# Plasmodium berghei PBANKA_0823900 – DNA-directed RNA polymerase II subunit RPB3, putative

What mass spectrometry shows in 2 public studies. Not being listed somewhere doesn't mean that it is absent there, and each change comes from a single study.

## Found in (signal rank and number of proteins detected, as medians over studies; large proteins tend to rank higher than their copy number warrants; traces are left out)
- zygotes: rank 830 of 1200 (1 study)

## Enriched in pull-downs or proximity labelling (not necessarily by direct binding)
- anti-RFP pull-downs from Plasmodium berghei ANKA gametocytes | mCherry-PP1c pull-down vs wild-type control pull-down | 3.3× (n=5)
- anti-RFP pull-downs from Plasmodium berghei ANKA schizonts | mCherry-PP1c pull-down vs wild-type control pull-down | 4.3× (n=5)